PA14_26750 (DUF1446 domain-containing protein) in Pseudomonas aeruginosa

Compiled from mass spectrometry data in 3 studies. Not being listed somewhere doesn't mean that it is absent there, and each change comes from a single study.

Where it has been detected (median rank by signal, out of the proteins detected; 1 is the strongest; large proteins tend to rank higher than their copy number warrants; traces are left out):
- pellicle biofilm  no. 910 of 1800 (1 study)
- cultured cells  no. 2900 of 4400 (1 study)

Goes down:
- 10 µM calprotectin vs untreated, in Pseudomonas aeruginosa PA14 cells grown in metal-replete chemically defined medium: 2-fold (n=5)